## PRR14 – Proline-rich protein 14, Homo sapiens [Q9BWN1]

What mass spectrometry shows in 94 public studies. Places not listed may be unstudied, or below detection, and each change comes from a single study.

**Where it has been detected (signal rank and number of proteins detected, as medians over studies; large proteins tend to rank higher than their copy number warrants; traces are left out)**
GAMG cells | #1400 of 7400 (1 study)
skeletal muscle myotubes | #1100 of 3600 (1 study)
KCNR cells | #1800 of 8700 (1 study)
skeletal muscle fibers | #1100 of 3200 (1 study)
synovial fibroblasts | #1600 of 6000 (1 study)
colon cancer cells | #1800 of 6100 (1 study)
MAST109 cells | #2300 of 8700 (1 study)
skin tumor | #2000 of 6500 (1 study)
adrenal gland | #2100 of 6300 (1 study)
bone marrow mesenchymal stromal cells | #2300 of 5800 (1 study)
EBC-1 cells | #2700 of 7100 (1 study)
AML cells | #2500 of 6000 (1 study)
breast tumor | #2200 of 4600 (1 study)
endothelial colony forming cells | #3000 of 8300 (1 study)
ovarian tumor | #2700 of 6400 (1 study)
Mast97 cells | #3200 of 8700 (1 study)
U-87 MG cells | #3100 of 7900 (2 studies, 1100 to 5200)
microglia | #3200 of 7200 (1 study)
NCI-H660 cells | #3700 of 9500 (1 study)
mesenchymal stem cells | #3200 of 6900 (2 studies, 1400 to 5000)
cancer cell lines | #3300 of 7300 (1 study)
HEK293T cells | #3800 of 8500 (5 studies, 2900 to 7000)
CD4+ T cells | #3700 of 7700 (1 study)
SH-SY5Y cells | #3400 of 6500 (3 studies, 2800 to 4300)
iPSC-derived endothelial cells | #3500 of 6700 (1 study)
D283 Med cells | #4200 of 9600 (1 study)
TIG-3 cells | #3600 of 6700 (1 study)
tumor | #3500 of 6200 (1 study)
PC-3 cells | #4200 of 8300 (2 studies, 2500 to 5800)
Jurkat cells | #4300 of 8800 (2 studies, 3100 to 5600)
KM12 cells | #3800 of 6700 (1 study)
HaCaT cells | #4400 of 9000 (2 studies, 3100 to 5800)
articular chondrocytes | #4000 of 7200 (1 study)
SUM159PT cells | #3800 of 6400 (1 study)
liver sinusoidal endothelial cells | #4100 of 6800 (1 study)
synovial membrane | #4200 of 7000 (1 study)
VL-17A cells | #4000 of 6100 (1 study)
HEK293 cells | #4800 of 8400 (4 studies, 3600 to 5300)
LNCaP cells | #5000 of 8800 (1 study)
HepG2 cells | #4700 of 7800 (5 studies, 2600 to 5600)
Huh7 cells | #4600 of 7400 (1 study)
MD55A3 cells | #4800 of 7700 (1 study)
JJN-3 cells | #5000 of 8400 (1 study)
HUVEC | #4800 of 7500 (4 studies, 3500 to 6300)
PANC-1 cells | #5000 of 7800 (1 study)
HEK293 Flp-In cells | #5300 of 8400 (1 study)
pancreatic tumor | #5100 of 7600 (1 study)
HCT116 cells | #5500 of 8400 (2 studies, 4100 to 6900)
NCI-H929 cells | #5600 of 8500 (1 study)
lung endothelial cells | #5600 of 8500 (1 study)
Flp-In T-REx 293 cells | #5600 of 8300 (1 study)
OCI-Ly1 cells | #5500 of 7900 (1 study)
MIA PaCa-2 cells | #5700 of 8600 (1 study)
HT-1080 cells | #5700 of 8200 (1 study)
brain endothelial cells | #5800 of 8500 (1 study)
aortic endothelial cells | #5900 of 8600 (1 study)
lymphoma cell lines | #6300 of 9100 (1 study)
prostate cancer cells | #6700 of 9600 (1 study)
1321N1 cells | #7400 of 11000 (1 study)
MDA-MB-468 cells | #7500 of 11000 (1 study)

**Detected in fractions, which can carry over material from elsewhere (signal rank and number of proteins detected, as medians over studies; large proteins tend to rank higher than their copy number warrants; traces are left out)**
engineered vascular tissue, ECM-enriched extract (guanidine) | #1100 of 7800 (1 study)

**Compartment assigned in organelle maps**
nucleus | U2OS cells, NCI-H1975 cells, NCI-H2009 cells
nucleus, including speckles | HCC827 cells

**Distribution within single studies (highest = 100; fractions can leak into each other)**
HCC1143 cells 100, T47D cells 91, MCF7 cells 75, HCC1419 cells 65, down to SUM149PT cells 45
MDA-MB-453 cells 100, HCC1937 cells 73, HCC2157 cells 57, HCC1599 cells 54, down to MDA-MB-231 cells 39
HPB-ALL cells 100, KARPAS-45 cells 57, PEER cells 57, MOLT-17 cells 55, down to Jurkat cells 14
SK-N-AS cells 100, HEK293T cells 78, CAL-33 cells 56, Jurkat cells 39

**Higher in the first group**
human ASC/TERT1 adipose-derived mesenchymal stem cells carrying an empty vector | osteogenic induction for 14 days vs growth medium (day 0), mock control cells | 1.7× (n=3)
embryoid bodies differentiated from human H9 embryonic stem cells vs human H9 embryonic stem cells | embryoid body differentiation vs undifferentiated stem cells | 1.5× (n=3)
embryoid bodies differentiated from human HS980 embryonic stem cells vs human HS980 embryonic stem cells | embryoid body differentiation vs undifferentiated stem cells | 1.7× (n=3)
human HEK293 wild-type cells | hypoxia (1% O2, 1 week) vs normoxia (21% O2) | 1.6× (n=3)
CD34-positive hematopoietic stem cells from mobilized peripheral blood of healthy donors, expanded in vitro | 14 days on 3D PDMS scaffolds vs day 0 | 1.5× (n=4)
H9 human embryonic stem cells differentiating into induced neurons by NGN2 induction | day 1 vs day 0 of neuronal differentiation | 1.5× (n=2)
H9 human embryonic stem cells differentiating into induced neurons by NGN2 induction | day 4 vs day 0 of neuronal differentiation | 1.5× (n=2)
H9 human embryonic stem cells differentiating into induced neurons by NGN2 induction | day 6 vs day 0 of neuronal differentiation | 1.5× (n=2)
H9 human embryonic stem cells differentiating into induced neurons by NGN2 induction | day 10 vs day 0 of neuronal differentiation | 1.5× (n=2)
human iPSC-derived endothelial cells vs human induced pluripotent stem cells | iPSC-derived endothelial cells (day 21) vs undifferentiated iPSCs | 4.3× (n=3)
human induced pluripotent stem cells differentiated into keratinocytes in culture | day 17 of differentiation vs day 0 | 2.7× (n=5)
human induced pluripotent stem cells differentiated into keratinocytes in culture | passage 0 vs day 17 of differentiation | 2× (n=5)
human MIA PaCa-2 pancreatic cancer cells | hydroxychloroquine vs water control | quantified only in HCQ (n=3)
human NCI-H1944 lung adenocarcinoma cells | IFN-γ (48 h) vs no IFN-γ, both with negative control siRNA | 1.3× (n=3)
human U251 glioblastoma cells under continuous temozolomide treatment | temozolomide for 6 days vs untreated | 1.7× (n=5)

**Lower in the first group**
adrenal gland tissue from children | adrenocortical tumour vs normal adrenal tissue | 1.6× (n=32)
primary B cells isolated from human peripheral blood and cultured | EBV infection (7 days) vs uninfected | 1.8× (n=3)
human HEK293T cells | MG132 vs DMSO in cysteine-free medium | 1.7× (n=4)
human induced pluripotent stem cells 201B7 vs human dermal fibroblasts HDF1388 in culture | iPSC 201B7 vs parental dermal fibroblasts | quantified only in Fibroblasts (n=3)
human LNCaP cells | compound T (48 h) vs DMSO | 1.7× (n=3)
human MM.1S multiple myeloma cells | E14 (1 µM, 18 h) vs DMSO | 2× (n=4)
human OE33 oesophageal adenocarcinoma cells | radioresistant OE33R vs parental radiosensitive OE33P | 1.6× (n=4)
human SH-SY5Y neuroblastoma cells | differentiation for 10 days vs undifferentiated, wild type | 2.3× (n=3)
PMA-differentiated human THP-1 macrophages | MVA infection (12 h) vs mock-infected (12 h) | 1.4× (n=2)
PMA-differentiated human THP-1 macrophages | MVA infection with cytosine arabinoside (12 h) vs mock-infected (12 h) | 1.4× (n=2)

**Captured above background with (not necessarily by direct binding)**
primary high-grade serous ovarian cancer cells derived from patient ascites and cultured ex vivo | 3D spheres enriched for cancer stem cells vs adherent 2D culture | 1.8× (n=10)

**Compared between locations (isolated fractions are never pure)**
Homo sapiens CD4+ T cells | nucleus vs cytosol, resting cells | 3.3× higher (n=3)
Homo sapiens foreskin fibroblasts | nuclear vs cytoplasmic fraction, mock-infected | 12× higher (n=3)
Homo sapiens | immortalized HCMEC/D3 cells vs primary HBMVEC | 1.5× lower (n=3)
human neural stem cells | nucleus vs whole cell input | 1.6× lower (n=4)
Homo sapiens | fibroblast-like synoviocytes vs mesenchymal stromal cells | 1.8× higher (n=5)

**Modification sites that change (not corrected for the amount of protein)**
S242 phosphorylation (Q9BWN1): human BL-2 Burkitt lymphoma cells | 30 min anti-IgM stimulation vs unstimulated, both with DMSO solvent | 1.8× lower (n=2)
S277 phosphorylation (Q9BWN1): human cardiac myocytes (HCM) in culture | 10% serum (10 min) vs untreated | 2.1× higher (n=4)
S277 phosphorylation (Q9BWN1): human OVCAR5 ovarian cancer cells | cisplatin for 24 h vs untreated, V5-CT45 cells | 1.8× lower (n=4)
S29 phosphorylation (Q9BWN1): human NCI-H358 lung cancer cells | MRTX1257 (24 h) vs DMSO | 2.1× lower (n=4)
S29 phosphorylation (Q9BWN1): human retinal pigment epithelial cells | okadaic acid vs untreated | 1.5× lower (n=3)
S304 phosphorylation (Q9BWN1): human BL-2 Burkitt lymphoma cells | 30 min anti-IgM stimulation vs unstimulated, both with DMSO solvent | 1.5× higher (n=2)
S304 phosphorylation (Q9BWN1): human MIA PaCa-2 cells | 10% serum (10 min) vs untreated | 30× lower (n=4)
S333 phosphorylation (Q9BWN1): human skin-derived mast cells cultured from skin | SCF (8 min) vs untreated | 2.5× higher (n=3)
S333 phosphorylation (Q9BWN1): human skin-derived mast cells cultured from skin | SCF (30 min) vs untreated | 2.5× higher (n=3)
S333 phosphorylation (Q9BWN1): human skin-derived mast cells cultured from foreskin tissue | SCF (8 min) vs untreated | 2.5× higher (n=3)
S333 phosphorylation (Q9BWN1): human skin-derived mast cells cultured from foreskin tissue | SCF (30 min) vs untreated | 2.5× higher (n=3)
S488 phosphorylation (Q9BWN1): human BL-2 Burkitt lymphoma cells | 30 min anti-IgM stimulation vs unstimulated, both with DMSO solvent | 2.4× higher (n=2)
S93 phosphorylation (Q9BWN1): human NCI-H358 lung cancer cells | MRTX1257 (72 h) vs DMSO | 1.5× higher (n=4)
S93 phosphorylation (Q9BWN1): human PANC-1 pancreatic carcinoma cells | vvDD-IL2 vaccinia virus infection vs mock | 1.7× lower (n=4)
S93 phosphorylation (Q9BWN1): human retinal pigment epithelial cells | okadaic acid vs untreated | 1.4× lower (n=3)
T194 phosphorylation (Q9BWN1): human BT-474 cells | 10% serum (10 min) vs untreated | 2.1× lower (n=4)
T194 phosphorylation (Q9BWN1): human DLD-1 cells | 10% serum (10 min) vs untreated | 5.5× lower (n=4)
T194 phosphorylation (Q9BWN1): human HaCaT cells | 10% serum (10 min) vs untreated | 2× lower (n=4)
T194 phosphorylation (Q9BWN1): human ML-1 cells | 10% serum (10 min) vs untreated | 2.7× lower (n=4)
T363 phosphorylation (Q9BWN1): human BL-2 Burkitt lymphoma cells | 30 min anti-IgM stimulation vs unstimulated, both with DMSO solvent | 1.5× higher (n=2)
T363 phosphorylation (Q9BWN1): human MCF7 breast cancer cells | tamoxifen-resistant (TAMR) vs parental, both serum-starved and unstimulated | 4.9× higher (n=3)
T363 phosphorylation (Q9BWN1): human SW-480 colorectal adenocarcinoma cells | LB-100 (4 µM, 12 h) vs untreated | 8× higher (n=4)
T451 phosphorylation (Q9BWN1): human ML-1 cells | 10% serum (10 min) vs untreated | 2× lower (n=4)
Y332 phosphorylation (Q9BWN1): human DLD-1 cells | 10% serum (10 min) vs untreated | 26× higher (n=4)
Y332 phosphorylation (Q9BWN1): human ML-1 cells | 10% serum (10 min) vs untreated | 2.8× higher (n=4)